## Cytosolic 5'-nucleotidase 3A (Nt5c3a) in Mus musculus (entries 1 to 161 of 322)

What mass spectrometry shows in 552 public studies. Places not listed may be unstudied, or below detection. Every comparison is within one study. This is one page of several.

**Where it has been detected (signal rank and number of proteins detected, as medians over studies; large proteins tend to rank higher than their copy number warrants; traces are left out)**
* reticulocytes — no. 81 of 2000 (1 study)
* diaphragm — no. 340 of 6100 (1 study)
* pancreatic islets — no. 430 of 5700 (6 studies, 360 to 660)
* rectus femoris muscle — no. 330 of 2700 (1 study)
* muscle-tendon junction — no. 420 of 3400 (1 study)
* muscle — no. 530 of 3500 (2 studies, 430 to 630)
* femur — no. 730 of 6200 (1 study)
* left ventricle — no. 640 of 4700 (6 studies, 390 to 880)
* right ventricle — no. 650 of 4800 (4 studies, 390 to 880)
* heart infarct border zone — no. 520 of 2900 (1 study)
* pelvis — no. 780 of 6100 (1 study)
* right atrium — no. 740 of 5500 (2 studies, 550 to 930)
* liver sinusoidal endothelial cells — no. 820 of 6500 (1 study)
* soleus muscle — no. 610 of 3500 (8 studies, middle half 540 to 680)
* forearm bone — no. 830 of 6400 (1 study)
* left atrium — no. 750 of 5300 (2 studies, 590 to 910)
* blood basophils — no. 640 of 3700 (1 study)
* MIN6 cells — no. 820 of 5600 (2 studies, 460 to 1200)
* heart — no. 680 of 3500 (34 studies, middle half 520 to 950)
* skeletal muscle — no. 630 of 3000 (18 studies, middle half 480 to 830)
* heart left ventricle — no. 610 of 2500 (8 studies, middle half 550 to 790)
* Ba/F3 cells — no. 850 of 4900 (3 studies, 780 to 870)
* visceral adipose tissue — no. 1100 of 8700 (1 study)
* flexor digitorum brevis muscle — no. 510 of 1700 (1 study)
* large intestine — no. 1100 of 7300 (1 study)
* colon epithelium (Mus musculus with Citrobacter rodentium) — no. 1000 of 6300 (1 study)
* splenic red pulp macrophages — no. 1100 of 6400 (1 study)
* bone marrow — no. 880 of 4400 (4 studies, 690 to 1300)
* lung neutrophils — no. 850 of 4000 (2 studies, 500 to 1200)
* B16-F10 cells — no. 1200 of 7400 (1 study)
* spleen — no. 1100 of 7000 (10 studies, middle half 860 to 1300)
* cardiomyocytes — no. 580 of 1800 (3 studies, 350 to 730)
* hepatocytes — no. 1100 of 6600 (3 studies, 1000 to 1600)
* kidney tubules — no. 1100 of 6100 (2 studies)
* quadriceps muscle — no. 800 of 3100 (3 studies, 440 to 990)
* extensor digitorum longus muscle — no. 850 of 3400 (2 studies, 680 to 1000)
* blood myeloid cells — no. 1200 of 6000 (1 study)
* gastrocnemius muscle — no. 770 of 2700 (7 studies, 350 to 1100)
* calvaria — no. 1000 of 4600 (1 study)
* gastric epithelial cells — no. 1000 of 4400 (1 study)
* natural killer cells — no. 1100 of 4600 (2 studies, 910 to 1200)
* Paneth cells (Mus musculus with Salmonella enterica) — no. 1100 of 4600 (1 study)
* B16 cells — no. 1200 of 5600 (1 study)
* paw skin — no. 1300 of 6900 (2 studies, 560 to 2100)
* tibialis anterior muscle — no. 710 of 1900 (4 studies, 520 to 860)
* Paneth cells — no. 1100 of 4600 (1 study)
* colon epithelial cells — no. 1300 of 5800 (4 studies, 630 to 2600)
* primary neurons — no. 1600 of 9200 (1 study)
* B cells — no. 1300 of 6000 (3 studies, 770 to 1400)
* KPK cells — no. 1000 of 3700 (1 study)
* saliva — no. 910 of 2700 (1 study)
* preosteoclasts — no. 1300 of 5600 (1 study)
* tendon — no. 1100 of 3600 (1 study)
* NSC-34 cells — no. 1500 of 6300 (1 study)
* distal colon — no. 1400 of 6000 (1 study)
* pancreatic cancer organoids — no. 1400 of 5100 (1 study)
* naive CD4+ T cells — no. 1300 of 4200 (2 studies, 1100 to 1400)
* thalamus — no. 1800 of 8800 (1 study)
* colonic mucus — no. 780 of 1500 (1 study)
* preMegE bone marrow progenitors — no. 1300 of 4200 (1 study)
* spleen B cells — no. 1600 of 5900 (2 studies, 1400 to 1800)
* subcutaneous adipose tissue — no. 1700 of 6200 (2 studies, 890 to 2400)
* preCFU-E bone marrow progenitors — no. 1400 of 4400 (1 study)
* bone marrow-derived dendritic cells (Mus musculus with Murine coronavirus) — no. 1100 of 2600 (1 study)
* synovial fluid — no. 1000 of 2000 (1 study)
* blood plasma — no. 1100 of 2400 (1 study)
* intestinal crypts — no. 1400 of 3800 (2 studies, 1100 to 1700)
* pancreas — no. 2000 of 7400 (2 studies, 2000 to 2100)
* proximal colon — no. 1800 of 5900 (1 study)
* bone marrow neutrophils — no. 1500 of 4000 (3 studies, 1200 to 1700)
* nucleus pulposus — no. 1600 of 4300 (1 study)
* kidney — no. 1700 of 5200 (23 studies, middle half 1300 to 2200)
* dorsal root ganglion — no. 2200 of 7900 (3 studies, 1500 to 2600)
* embryo head — no. 2100 of 7400 (1 study)
* glomeruli — no. 2400 of 9700 (1 study)
* cortex — no. 1800 of 5400 (2 studies, 1700 to 2000)
* prefrontal cortex — no. 1900 of 5600 (4 studies, 1100 to 2400)
* CLU177 cells — no. 1600 of 4100 (1 study)
* KP-1 cells — no. 1500 of 3600 (1 study)
* activated splenocytes — no. 1800 of 5000 (1 study)
* spinal cord macrophages — no. 2400 of 8400 (1 study)
* lung tumor — no. 1800 of 5000 (2 studies, 1500 to 2200)
* alveolar macrophages — no. 1600 of 4000 (1 study)
* submandibular gland — no. 1600 of 3900 (1 study)
* spermatocytes — no. 2200 of 7000 (1 study)
* Th2 cells — no. 2200 of 7200 (2 studies, 1500 to 2900)
* CD8+ T cells — no. 2100 of 6700 (11 studies, middle half 1900 to 2500)
* intestinal epithelial cells — no. 2200 of 7300 (1 study)
* ear dermis — no. 1200 of 2000 (1 study)
* N9 microglia — no. 2100 of 6300 (1 study)
* neural retina — no. 2100 of 6200 (2 studies, 1400 to 2800)
* jejunum — no. 2300 of 7600 (2 studies, 1800 to 2900)
* primary hepatocytes — no. 1900 of 4900 (2 studies, 1400 to 2400)
* bone marrow-derived macrophages — no. 2100 of 6100 (9 studies, middle half 1200 to 2200)
* LLC cells — no. 2000 of 5500 (1 study)
* bone marrow pro/pre-B cells — no. 1800 of 4200 (1 study)
* marginal zone B cells — no. 1900 of 4900 (1 study)
* splenic marginal zone B cells — no. 1900 of 4900 (1 study)
* pericytes — no. 1900 of 5000 (1 study)
* lymph node T cells — no. 2300 of 7000 (1 study)
* neuroblastoma tumor — no. 2500 of 8200 (2 studies, 1700 to 3300)
* E0771 cells — no. 2100 of 6000 (1 study)
* kidney abscess (Mus musculus with Staphylococcus aureus) — no. 1300 of 2100 (1 study)
* small intestine — no. 2100 of 6000 (2 studies, 1400 to 2900)
* spleen T cells — no. 1600 of 3300 (1 study)
* ML-1 cells — no. 2300 of 7000 (1 study)
* stomach — no. 2400 of 7700 (3 studies, 1400 to 2500)
* peritoneal macrophages — no. 2300 of 6800 (1 study)
* sciatic nerve — no. 2100 of 5500 (6 studies, 570 to 3500)
* colon — no. 1600 of 3300 (12 studies, middle half 1300 to 2000)
* frontal cortex — no. 2100 of 5400 (2 studies, 1600 to 2500)
* nucleus accumbens — no. 2100 of 5400 (1 study)
* activated B cells — no. 2500 of 7800 (2 studies, 2400 to 2700)
* forebrain — no. 2500 of 7600 (1 study)
* cerebral cortex — no. 2200 of 5600 (12 studies, middle half 1800 to 2600)
* back skin dermis — no. 1300 of 1900 (1 study)
* spermatogonia — no. 2500 of 7300 (1 study)
* skeletal muscle fibers — no. 1300 of 1800 (1 study)
* triceps brachii muscle — no. 1300 of 2000 (1 study)
* blood progenitor cells — no. 2700 of 8300 (1 study)
* RAW264.7 cells — no. 1900 of 3800 (2 studies, 1600 to 2100)
* brain — no. 2300 of 5800 (31 studies, middle half 1900 to 2700)
* Hepa 1-6 cells — no. 2700 of 7800 (1 study)
* MH22a cells — no. 2400 of 6300 (1 study)
* sublingual gland — no. 1900 of 3900 (1 study)
* liver — no. 2200 of 5300 (64 studies, middle half 1700 to 2700)
* gonadal adipose tissue — no. 2500 of 6400 (1 study)
* midbrain — no. 2200 of 5100 (1 study)
* adipose tissue — no. 2500 of 6500 (1 study)
* testis — no. 2400 of 5900 (7 studies, 1800 to 3800)
* brown adipose tissue — no. 2400 of 6000 (5 studies, 880 to 2800)
* CD4+ T cells — no. 2600 of 7100 (7 studies, 1200 to 4200)
* subcutaneous white adipose tissue — no. 2600 of 7100 (2 studies, 2300 to 2900)
* striatum — no. 2400 of 5700 (7 studies, 1600 to 4100)
* pancreatic cancer cells — no. 2700 of 7100 (1 study)
* glomerulus — no. 2100 of 4200 (3 studies, 1600 to 3600)
* pre-B cells — no. 1800 of 3000 (2 studies, 1600 to 1900)
* Y1 cells — no. 1900 of 3400 (1 study)
* spinal cord stem cell cultures — no. 2800 of 7700 (1 study)
* lung — no. 2600 of 6300 (15 studies, middle half 1800 to 3200)
* Neuro-2a cells — no. 2800 of 7200 (2 studies, 2200 to 3300)
* cortical astrocytes — no. 2700 of 6500 (1 study)
* T cells — no. 2600 of 6100 (3 studies, 1400 to 4000)
* fibroblasts — no. 2700 of 6400 (2 studies, 2400 to 2900)
* cecum — no. 2200 of 4200 (1 study)
* bone marrow-derived dendritic cells — no. 1800 of 2900 (2 studies, 1400 to 2200)
* cytotoxic T cells — no. 2800 of 6700 (4 studies, 2100 to 3500)
* kidney glomerulus — no. 3200 of 8800 (1 study)
* lung adenocarcinoma cells — no. 2600 of 5500 (1 study)
* Hoxb8-derived macrophages — no. 2500 of 5100 (2 studies, 2100 to 2900)
* peritoneal mast cells — no. 2400 of 4700 (1 study)
* embryonic stem cells — no. 2900 of 7200 (5 studies, 2500 to 5000)
* epididymal white adipose tissue — no. 2600 of 5500 (4 studies, 2300 to 3100)
* corpus callosum — no. 2500 of 5100 (2 studies, 2200 to 2800)
* bone marrow monocytes — no. 2200 of 4100 (1 study)
* ileum — no. 2700 of 6100 (1 study)
* skin — no. 1800 of 2700 (3 studies, 1100 to 2600)
* reprogrammed hepatocytes — no. 2200 of 3800 (1 study)
* ventral tegmental area — no. 2000 of 3200 (1 study)
* NIH-3T3 cells — no. 2700 of 5800 (4 studies, 1700 to 4500)
* peritoneal exudate cells — no. 2400 of 4700 (1 study)